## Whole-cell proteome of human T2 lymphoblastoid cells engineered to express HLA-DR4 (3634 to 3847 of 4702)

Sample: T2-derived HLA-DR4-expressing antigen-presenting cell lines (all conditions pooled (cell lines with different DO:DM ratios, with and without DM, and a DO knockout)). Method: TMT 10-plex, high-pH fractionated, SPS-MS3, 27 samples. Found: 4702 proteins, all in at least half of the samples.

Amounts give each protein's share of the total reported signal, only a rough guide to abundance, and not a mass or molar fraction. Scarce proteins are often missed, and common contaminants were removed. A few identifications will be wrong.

| Id | Protein id | Protein | Share (ppm) | Seen in |
| --- | --- | --- | --- | --- |
| DNAJB6 | O75190 | DnaJ homolog subfamily B member 6 | 32 | 27/27 |
| SUGP1 | Q8IWZ8 | SURP and G-patch domain-containing protein 1 | 32 | 27/27 |
| UBR1 | Q8IWV7 | E3 ubiquitin-protein ligase UBR1 | 32 | 18/27 |
| PRIM2 | P49643 | DNA primase large subunit | 32 | 18/27 |
| HS1BP3 | Q53T59 | HCLS1-binding protein 3 | 32 | 18/27 |
| XXYLT1 | Q8NBI6 | Xyloside xylosyltransferase 1 | 32 | 27/27 |
| B2RBG6 | B2RBG6 | cDNA, FLJ95496, highly similar to Homo sapiens adenosine deaminase, tRNA-specific 1 (ADAT1), mRNA | 32 | 18/27 |
| HTRA2 | O43464 | Serine protease HTRA2, mitochondrial | 32 | 18/27 |
| ACBD5 | Q5T8D3 | Acyl-CoA-binding domain-containing protein 5 | 32 | 18/27 |
| ZCCHC9 | A0A024RAL5 | Zinc finger, CCHC domain containing 9, isoform CRA_a | 32 | 27/27 |
| TBP | P20226 | TATA-box-binding protein | 32 | 18/27 |
| NAA38 | Q9BRA0 | N-alpha-acetyltransferase 38, NatC auxiliary subunit | 32 | 27/27 |
| POLR2M | P0CAP2 | DNA-directed RNA polymerase II subunit GRINL1A | 32 | 27/27 |
| MYD88 | A0A0A0MST0 | Myeloid differentiation primary response protein MyD88 | 32 | 27/27 |
| FHOD3 | Q2V2M9 | FH1/FH2 domain-containing protein 3 | 32 | 18/27 |
| DNAJC5 | Q9H3Z4 | DnaJ homolog subfamily C member 5 | 32 | 18/27 |
| CD274 | Q9NZQ7 | Programmed cell death 1 ligand 1 | 32 | 27/27 |
| TRIM32 | Q13049 | E3 ubiquitin-protein ligase TRIM32 | 31 | 18/27 |
| ZC3HAV1L | Q96H79 | Zinc finger CCCH-type antiviral protein 1-like | 31 | 27/27 |
| A0A140VJC8 | A0A140VJC8 | Testicular tissue protein Li 2 | 31 | 18/27 |
| SAP30BP | J3QQJ0 | SAP30-binding protein | 31 | 18/27 |
| ATP1B1 | P05026 | Sodium/potassium-transporting ATPase subunit beta-1 | 31 | 27/27 |
| PRKRIP1 | A0A024QYV5 | PRKR interacting protein 1 (IL11 inducible), isoform CRA_a | 31 | 27/27 |
| SLC39A7 | A0A024RCX7 | Solute carrier family 39 (Zinc transporter), member 7, isoform CRA_a | 31 | 27/27 |
| VPS28 | Q9UK41 | Vacuolar protein sorting-associated protein 28 homolog | 31 | 18/27 |
| CEP131 | Q9UPN4 | Centrosomal protein of 131 kDa | 31 | 18/27 |
| A8K7F7 | A8K7F7 | cDNA FLJ76913, highly similar to Homo sapiens F-box protein 7 (FBXO7), mRNA | 31 | 27/27 |
| COG2 | B1ALW7 | Component of oligomeric golgi complex 2, isoform CRA_a | 31 | 27/27 |
| GIMAP1-GIMAP5 | A0A087WTJ2 | Protein GIMAP1-GIMAP5 | 31 | 27/27 |
| MAP2K3 | P46734 | Dual specificity mitogen-activated protein kinase kinase 3 | 31 | 18/27 |
| CNOT8 | Q9UFF9 | CCR4-NOT transcription complex subunit 8 | 31 | 27/27 |
| TAF7 | Q15545 | Transcription initiation factor TFIID subunit 7 | 31 | 27/27 |
| ATP5J | A8MUH2 | ATP synthase-coupling factor 6, mitochondrial | 31 | 27/27 |
| PHC2 | Q8IXK0 | Polyhomeotic-like protein 2 | 31 | 26/27 |
| C9orf40 | Q8IXQ3 | Uncharacterized protein C9orf40 | 31 | 18/27 |
| FDXR | A0A0A0MSZ4 | NADPH:adrenodoxin oxidoreductase, mitochondrial | 31 | 18/27 |
| MCFD2 | Q8NI22 | Multiple coagulation factor deficiency protein 2 | 31 | 27/27 |
| TUBB4A | P04350 | Tubulin beta-4A chain | 31 | 18/27 |
| TFDP1 | Q14186 | Transcription factor Dp-1 | 31 | 27/27 |
| TUBGCP2 | Q9BSJ2 | Gamma-tubulin complex component 2 | 31 | 18/27 |
| SLC12A2 | P55011 | Solute carrier family 12 member 2 | 31 | 27/27 |
| SF3B4 | Q15427 | Splicing factor 3B subunit 4 | 31 | 18/27 |
| EXOC8 | Q8IYI6 | Exocyst complex component 8 | 31 | 18/27 |
| PNPLA6 | Q8IY17 | Patatin-like phospholipase domain-containing protein 6 | 31 | 18/27 |
| B2R8U0 | B2R8U0 | cDNA, FLJ94063, highly similar to Homo sapiens activating transcription factor 7 (ATF7), mRNA | 31 | 18/27 |
| B2R4N3 | B2R4N3 | cDNA, FLJ92155, highly similar to Homo sapiens ubiquitin-like 5 (UBL5), mRNA | 31 | 27/27 |
| B4DF33 | B4DF33 | cDNA FLJ57960 | 31 | 27/27 |
| CRTC2 | Q53ET0 | CREB-regulated transcription coactivator 2 | 30 | 18/27 |
| PHKB | Q93100 | Phosphorylase b kinase regulatory subunit beta | 30 | 18/27 |
| TBC1D13 | Q9NVG8 | TBC1 domain family member 13 | 30 | 27/27 |
| EIF1AD | Q8N9N8 | Probable RNA-binding protein EIF1AD | 30 | 18/27 |
| A8K6X2 | A8K6X2 | cDNA FLJ77992, highly similar to Homo sapiens ADP-ribosylarginine hydrolase, mRNA | 30 | 27/27 |
| TTC5 | Q8N0Z6 | Tetratricopeptide repeat protein 5 | 30 | 27/27 |
| TGIF2 | Q9GZN2 | Homeobox protein TGIF2 | 30 | 18/27 |
| A8K9L8 | A8K9L8 | cDNA FLJ76964, highly similar to Homo sapiens tropomodulin 2 (neuronal) (TMOD2), mRNA | 30 | 27/27 |
| CBR4 | Q8N4T8 | 3-oxoacyl-[acyl-carrier-protein] reductase | 30 | 27/27 |
| TRA2A | Q13595 | Transformer-2 protein homolog alpha | 30 | 18/27 |
| PIP4K2C | Q8TBX8 | Phosphatidylinositol 5-phosphate 4-kinase type-2 gamma | 30 | 18/27 |
| SLC35E1 | Q96K37 | Solute carrier family 35 member E1 | 30 | 27/27 |
| ZNF121 | P58317 | Zinc finger protein 121 | 30 | 27/27 |
| CCZ1B | P86790 | Vacuolar fusion protein CCZ1 homolog B | 30 | 18/27 |
| ACAD8 | Q9UKU7 | Isobutyryl-CoA dehydrogenase, mitochondrial | 30 | 27/27 |
| MBLAC2 | Q68D91 | Acyl-coenzyme A thioesterase MBLAC2 | 30 | 18/27 |
| DCAF5 | Q96JK2 | DDB1- and CUL4-associated factor 5 | 30 | 18/27 |
| FAM36A | B3KM21 | Family with sequence similarity 36, member A, isoform CRA_a | 30 | 27/27 |
| PLEKHA2 | Q9HB19 | Pleckstrin homology domain-containing family A member 2 | 30 | 18/27 |
| CHMP2B | Q9UQN3 | Charged multivesicular body protein 2b | 30 | 27/27 |
| MGC10911 | A0A024R806 | Uncharacterized protein | 30 | 18/27 |
| HAGHL | B4DED4 | Hydroxyacylglutathione hydrolase-like protein | 30 | 18/27 |
| PPFIBP1 | Q86W92 | Liprin-beta-1 | 30 | 27/27 |
| MED4 | U4PSC4 | Mediator complex subunit 4 | 30 | 27/27 |
| TRABD | J3KPT4 | TraB domain-containing protein | 30 | 18/27 |
| CDC23 | Q9UJX2 | Cell division cycle protein 23 homolog | 30 | 18/27 |
| ACAD10 | Q6JQN1 | Acyl-CoA dehydrogenase family member 10 | 30 | 18/27 |
| MEN1 | A0A024R5D2 | Multiple endocrine neoplasia I, isoform CRA_a | 30 | 27/27 |
| HSD17B11 | Q8NBQ5 | Estradiol 17-beta-dehydrogenase 11 | 30 | 18/27 |
| CENTG1 | A0A024RB55 | Centaurin, gamma 1, isoform CRA_b | 30 | 27/27 |
| CRELD2 | Q6UXH1 | Protein disulfide isomerase CRELD2 | 30 | 27/27 |
| TMF1 | A0A024R370 | TATA element modulatory factor 1, isoform CRA_a | 30 | 18/27 |
| MYH14 | Q7Z406 | Myosin-14 | 30 | 18/27 |
| STK17A | A0A024RA53 | Serine/threonine kinase 17a (Apoptosis-inducing), isoform CRA_a | 30 | 18/27 |
| ARHGAP27 | A0A0G2JNY3 | Rho GTPase-activating protein 27 | 30 | 18/27 |
| NDUFA6 | P56556 | NADH dehydrogenase [ubiquinone] 1 alpha subcomplex subunit 6 | 30 | 27/27 |
| HEL-S-97n | V9HW63 | Epididymis secretory sperm binding protein Li 97n | 30 | 18/27 |
| B7Z518 | B7Z518 | cDNA FLJ55237, highly similar to Homo sapiens activating signal cointegrator 1 complex subunit 1 (ASCC1), mRNA | 30 | 18/27 |
| ALG2 | Q9H553 | Alpha-1,3/1,6-mannosyltransferase ALG2 | 30 | 18/27 |
| CABIN1 | Q9Y6J0 | Calcineurin-binding protein cabin-1 | 30 | 18/27 |
| MCU | Q8NE86 | Calcium uniporter protein, mitochondrial | 30 | 18/27 |
| ACTR5 | Q9H9F9 | Actin-related protein 5 | 30 | 27/27 |
| SFSWAP | Q12872 | Splicing factor, suppressor of white-apricot homolog | 30 | 18/27 |
| CKS1B | P61024 | Cyclin-dependent kinases regulatory subunit 1 | 30 | 27/27 |
| ZNF553 | A0A024QZB9 | Zinc finger protein 553, isoform CRA_a | 30 | 18/27 |
| B3KM57 | B3KM57 | cDNA FLJ10347 fis, clone NT2RM2001035, highly similar to CCR4-NOT transcription complex subunit 7 | 30 | 27/27 |
| NDUFS5 | O43920 | NADH dehydrogenase [ubiquinone] iron-sulfur protein 5 | 29 | 18/27 |
| PTRHD1 | Q6GMV3 | Putative peptidyl-tRNA hydrolase PTRHD1 | 29 | 27/27 |
| FAM76B | Q5HYJ3 | Protein FAM76B | 29 | 18/27 |
| URLC2 | A0A0A8K8C0 | Up-regulated in lung cancer 2 | 29 | 27/27 |
| ERC1 | X6RLX0 | ELKS/Rab6-interacting/CAST family member 1 | 29 | 18/27 |
| MRPS33 | Q3KRB4 | MRPS33 protein | 29 | 18/27 |
| TOR1AIP2 | A0A024R957 | Torsin A interacting protein 2, isoform CRA_b | 29 | 18/27 |
| GXYLT1 | Q4G148 | Glucoside xylosyltransferase 1 | 29 | 18/27 |
| ZNF22 | P17026 | Zinc finger protein 22 | 29 | 18/27 |
| RCOR1 | Q9UKL0 | REST corepressor 1 | 29 | 18/27 |
| RFK | A0A024R275 | Riboflavin kinase, isoform CRA_a | 29 | 18/27 |
| TIMM8B | G3XAN8 | Mitochondrial import inner membrane translocase subunit Tim8 B | 29 | 27/27 |
| DUS1L | Q6P1R4 | tRNA-dihydrouridine(16/17) synthase [NAD(P)(+)]-like | 29 | 27/27 |
| TRIP4 | Q15650 | Activating signal cointegrator 1 | 29 | 27/27 |
| IKZF2 | B4DWF2 | Zinc finger protein Helios | 29 | 18/27 |
| UBE4A | Q14139 | Ubiquitin conjugation factor E4 A | 29 | 27/27 |
| OXA1L | J3KNA0 | Mitochondrial inner membrane protein OXA1L | 29 | 27/27 |
| POLE4 | Q9NR33 | DNA polymerase epsilon subunit 4 | 29 | 18/27 |
| UFM1 | P61960 | Ubiquitin-fold modifier 1 | 29 | 27/27 |
| NUDT15 | Q9NV35 | Nucleotide triphosphate diphosphatase NUDT15 | 29 | 18/27 |
| BLOC1S5 | Q8TDH9 | Biogenesis of lysosome-related organelles complex 1 subunit 5 | 29 | 27/27 |
| MT2A | P02795 | Metallothionein-2 | 29 | 17/27 |
| ZNF451 | Q9Y4E5 | E3 SUMO-protein ligase ZNF451 | 29 | 27/27 |
| E2F4 | Q16254 | Transcription factor E2F4 | 29 | 18/27 |
| PTPN7 | J3KR55 | Tyrosine-protein phosphatase non-receptor type 7 | 29 | 18/27 |
| HDGFRP3 | A0A024R216 | Hepatoma-derived growth factor, related protein 3, isoform CRA_a | 29 | 26/27 |
| SNX25 | Q9H3E2 | Sorting nexin-25 | 29 | 18/27 |
| METTL14 | Q9HCE5 | N(6)-adenosine-methyltransferase non-catalytic subunit METTL14 | 29 | 27/27 |
| NUMB | A0A024R6F4 | Numb homolog (Drosophila), isoform CRA_d | 29 | 18/27 |
| SREBF2 | Q12772 | Sterol regulatory element-binding protein 2 | 29 | 27/27 |
| CUTA | O60888 | Protein CutA | 29 | 27/27 |
| AAMP | C9JEH3 | Angio-associated migratory cell protein | 29 | 27/27 |
| LSG1 | Q9H089 | Large subunit GTPase 1 homolog | 29 | 27/27 |
| BRCC3 | P46736 | Lys-63-specific deubiquitinase BRCC36 | 29 | 27/27 |
| SRPK2 | P78362 | SRSF protein kinase 2 | 29 | 18/27 |
| SEC11C | Q9BY50 | Signal peptidase complex catalytic subunit SEC11C | 29 | 18/27 |
| VRK3 | Q8IV63 | Serine/threonine-protein kinase VRK3 | 29 | 18/27 |
| ZCCHC7 | Q8N3Z6 | Zinc finger CCHC domain-containing protein 7 | 29 | 27/27 |
| KDM3A | F5H070 | Lysine-specific demethylase 3A | 29 | 18/27 |
| Q9HC06 | Q9HC06 | Cd002 protein | 29 | 18/27 |
| CD4 | P01730 | T-cell surface glycoprotein CD4 | 29 | 27/27 |
| ATP2A3 | Q93084 | Sarcoplasmic/endoplasmic reticulum calcium ATPase 3 | 29 | 27/27 |
| UBE2C | O00762 | Ubiquitin-conjugating enzyme E2 C | 29 | 27/27 |
| PAAF1 | Q9BRP4 | Proteasomal ATPase-associated factor 1 | 29 | 27/27 |
| NADK2 | Q4G0N4 | NAD kinase 2, mitochondrial | 28 | 27/27 |
| MCRIP2 | Q9BUT9 | MAPK regulated corepressor interacting protein 2 | 28 | 18/27 |
| CCNH | P51946 | Cyclin-H | 28 | 27/27 |
| GPBP1 | D4PHA4 | GC-rich promoter binding protein 1, isoform CRA_c | 28 | 27/27 |
| SYBL1 | A0A024R061 | Synaptobrevin-like 1, isoform CRA_e | 28 | 27/27 |
| G8XV63 | G8XV63 | Prostate cancer upregulated protein 1 | 28 | 27/27 |
| ERCC6L | Q2NKX8 | DNA excision repair protein ERCC-6-like | 28 | 27/27 |
| ADPGK | Q9BRR6 | ADP-dependent glucokinase | 28 | 18/27 |
| ZNF830 | Q96NB3 | Zinc finger protein 830 | 28 | 18/27 |
| MED24 | A0A0B4J1W0 | Mediator of RNA polymerase II transcription subunit 24 | 28 | 27/27 |
| JUNB | P17275 | Transcription factor JunB | 28 | 27/27 |
| MAGED2 | A0A024R9Y7 | Melanoma antigen family D, 2, isoform CRA_a | 28 | 27/27 |
| HSPC142 | A0A024R7L2 | HSPC142 protein, isoform CRA_a | 28 | 27/27 |
| VTI1A | Q96AJ9 | Vesicle transport through interaction with t-SNAREs homolog 1A | 28 | 27/27 |
| A0A0J9YYD9 | A0A0J9YYD9 | Tudor domain-containing protein | 28 | 27/27 |
| BLOC1S1 | P78537 | Biogenesis of lysosome-related organelles complex 1 subunit 1 | 28 | 18/27 |
| HEL117 | V9HWD3 | Epididymis luminal protein 117 | 28 | 18/27 |
| MCAT | Q8IVS2 | Malonyl-CoA-acyl carrier protein transacylase, mitochondrial | 28 | 27/27 |
| ADAR | P55265 | Double-stranded RNA-specific adenosine deaminase | 28 | 18/27 |
| F4ZW66 | F4ZW66 | NF110b | 28 | 18/27 |
| ALG10 | Q5BKT4 | Dol-P-Glc:Glc(2)Man(9)GlcNAc(2)-PP-Dol alpha-1,2-glucosyltransferase | 28 | 27/27 |
| SMG5 | Q9UPR3 | Nonsense-mediated mRNA decay factor SMG5 | 28 | 18/27 |
| SLC12A4 | Q9UP95 | Solute carrier family 12 member 4 | 28 | 18/27 |
| AFG1L | Q8WV93 | AFG1-like ATPase | 28 | 18/27 |
| EPHX2 | P34913 | Bifunctional epoxide hydrolase 2 | 28 | 18/27 |
| PARVB | Q9HBI1 | Beta-parvin | 28 | 18/27 |
| METTL2B | Q6P1Q9 | tRNA N(3)-cytidine methyltransferase METTL2B | 28 | 18/27 |
| MRPL41 | Q8IXM3 | Large ribosomal subunit protein mL41 | 28 | 27/27 |
| MRPL37 | Q9BZE1 | Large ribosomal subunit protein mL37 | 28 | 27/27 |
| NT5C | Q8TCD5 | 5'(3')-deoxyribonucleotidase, cytosolic type | 28 | 27/27 |
| ERI3 | O43414 | ERI1 exoribonuclease 3 | 28 | 18/27 |
| B2RCM6 | B2RCM6 | non-specific serine/threonine protein kinase | 28 | 18/27 |
| B2R6U9 | B2R6U9 | Delta-like protein | 28 | 18/27 |
| WDCP | Q9H6R7 | WD repeat and coiled-coil-containing protein | 28 | 27/27 |
| ATG16L1 | E7EVC7 | Autophagy-related protein 16-1 | 28 | 18/27 |
| A8K7U3 | A8K7U3 | tRNA N(3)-cytidine methyltransferase | 28 | 18/27 |
| RBM34 | P42696 | RNA-binding protein 34 | 28 | 27/27 |
| MRPL32 | A4D1V4 | Mitochondrial ribosomal protein L32 | 27 | 27/27 |
| C17orf75 | J9JIC5 | Protein Njmu-R1 | 27 | 18/27 |
| CNOT2 | Q9NZN8 | CCR4-NOT transcription complex subunit 2 | 27 | 18/27 |
| B4DY45 | B4DY45 | cDNA FLJ61462, highly similar to Homo sapiens CK2 interacting protein 1 | 27 | 27/27 |
| MED28 | Q9H204 | Mediator of RNA polymerase II transcription subunit 28 | 27 | 18/27 |
| CD53 | P19397 | Leukocyte surface antigen CD53 | 27 | 27/27 |
| IKBIP | Q70UQ0 | Inhibitor of nuclear factor kappa-B kinase-interacting protein | 27 | 18/27 |
| LRRC8C | Q8TDW0 | Volume-regulated anion channel subunit LRRC8C | 27 | 18/27 |
| RIOK2 | Q9BVS4 | Serine/threonine-protein kinase RIO2 | 27 | 27/27 |
| MRPL22 | J3KQY1 | 39S ribosomal protein L22, mitochondrial | 27 | 27/27 |
| MINK1 | Q8N4C8 | Misshapen-like kinase 1 | 27 | 27/27 |
| TSPAN15 | O95858 | Tetraspanin-15 | 27 | 18/27 |
| GTF3C5 | Q5T7U1 | General transcription factor 3C polypeptide 5 | 27 | 27/27 |
| DDHD1 | Q8NEL9 | Phospholipase DDHD1 | 27 | 18/27 |
| GTF2A2 | A0A024R5Z5 | Transcription initiation factor IIA subunit 2 | 27 | 18/27 |
| PAWR | Q96IZ0 | PRKC apoptosis WT1 regulator protein | 27 | 18/27 |
| B4DZK0 | B4DZK0 | cDNA FLJ56391, highly similar to Cysteine protease ATG4B (EC 3.4.22.-) | 27 | 27/27 |
| BAP1 | Q92560 | Ubiquitin carboxyl-terminal hydrolase BAP1 | 27 | 18/27 |
| SPINDOC | Q9BUA3 | Spindlin interactor and repressor of chromatin-binding protein | 27 | 18/27 |
| SLAIN2 | A0A024R9T6 | HCG17415, isoform CRA_a | 27 | 27/27 |
| HMG20B | Q9P0W2 | SWI/SNF-related matrix-associated actin-dependent regulator of chromatin subfamily E member 1-related | 27 | 27/27 |
| RAD17 | A0A0G2JPT5 | Cell cycle checkpoint protein RAD17 | 27 | 18/27 |
| ENDOD1 | O94919 | Endonuclease domain-containing 1 protein | 27 | 27/27 |
| Q9HC03 | Q9HC03 | Dolichyl-phosphate beta-glucosyltransferase | 27 | 18/27 |
| B3KY51 | B3KY51 | cDNA FLJ46863 fis, clone UTERU3011558 | 27 | 18/27 |
| P15RS | A0A024RC37 | Uncharacterized protein | 27 | 27/27 |
| TOR3A | A0A024R943 | Torsin family 3, member A, isoform CRA_b | 27 | 18/27 |
| CHP | A0A024R9M9 | Calcium binding protein P22, isoform CRA_a | 27 | 18/27 |
| CYB5R4 | Q7L1T6 | Cytochrome b5 reductase 4 | 27 | 18/27 |
| B2RBI8 | B2RBI8 | cDNA, FLJ95535, highly similar to Homo sapiens transcription factor 8 (represses interleukin 2 expression) (TCF8), mRNA | 27 | 27/27 |
| GET4 | Q7L5D6 | Golgi to ER traffic protein 4 homolog | 27 | 27/27 |
| MKKS | Q9HB66 | Alternative protein MKKS | 27 | 18/27 |
| DHX57 | Q6P158 | Putative ATP-dependent RNA helicase DHX57 | 27 | 18/27 |
| FNBP4 | D3DQS4 | Formin binding protein 4, isoform CRA_d | 27 | 27/27 |
| MAPK8IP3 | A0A087WYG2 | C-Jun-amino-terminal kinase-interacting protein 3 | 27 | 18/27 |
| RAB23 | A0A024RD41 | RAB23, member RAS oncogene family, isoform CRA_a | 27 | 27/27 |
| TRAF2 | Q12933 | TNF receptor-associated factor 2 | 26 | 18/27 |
| CDR2 | Q01850 | Cerebellar degeneration-related protein 2 | 26 | 18/27 |
| PTPN9 | P43378 | Tyrosine-protein phosphatase non-receptor type 9 | 26 | 18/27 |
| BMP2K | Q9NSY1 | BMP-2-inducible protein kinase | 26 | 18/27 |